== ZNF587, Zinc finger protein 587, Homo sapiens ==

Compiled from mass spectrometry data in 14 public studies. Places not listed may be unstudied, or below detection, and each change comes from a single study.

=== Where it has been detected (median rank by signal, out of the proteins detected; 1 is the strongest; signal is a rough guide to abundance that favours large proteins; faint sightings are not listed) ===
- K562 cells	rank 4300 of 8200 (2 studies, 2900 to 5700)
- T-ALL cells	rank 4800 of 7500 (1 study)
- kidney tubular epithelial cells	rank 6200 of 9200 (1 study)

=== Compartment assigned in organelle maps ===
- nucleus	NCI-H2009 cells

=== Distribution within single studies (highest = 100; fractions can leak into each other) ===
- HCC70 cells 100, HCC1937 cells 98, MCF7 cells 83, HCC1569 cells 71, down to SK-BR-3 cells 54
- MCF7 cells 100, T47D cells 98, HCC1419 cells 94, HCC38 cells 77, down to BT-20 cells 41
- SUM185PE cells 100, HCC1937 cells 59, MDA-MB-468 cells 32, BT-549 cells 31, down to HCC1599 cells 23

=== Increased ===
- WEHI-092 (10 µM, 6 h) vs DMSO — human DLD-1 colorectal cancer cells — 2.3× (n=5)
- elesclomol with CuCl2 vs vehicle (DMSO) — human HT-1080 fibrosarcoma cells — 1.4× (n=3)
- 100 nM CG-428 (2 h) vs DMSO — human KM-12 colorectal cancer cells — 1.8× (n=3)
- IFN-γ (48 h) vs no IFN-γ, both with negative control siRNA — human NCI-H1944 lung adenocarcinoma cells — 1.6× (n=3)

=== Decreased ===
- EBV infection (2 days) vs uninfected — primary B cells isolated from human peripheral blood and cultured — 1.5× (n=3)
- iPSC 201B7 vs parental dermal fibroblasts — human induced pluripotent stem cells 201B7 vs human dermal fibroblasts HDF1388 in culture — 5.6× (n=3)
- 500 nM brequinar (7 days) vs DMSO — human PaTu-8902 pancreatic cancer cells — 1.7× (n=3)
- 5 uM brequinar (7 days) vs DMSO — human PaTu-8902 pancreatic cancer cells — 1.7× (n=3)

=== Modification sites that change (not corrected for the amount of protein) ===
- T347 phosphorylation (Q96SQ5): 10% serum (10 min) vs untreated — human BT-474 cells — 4.4× higher (n=4)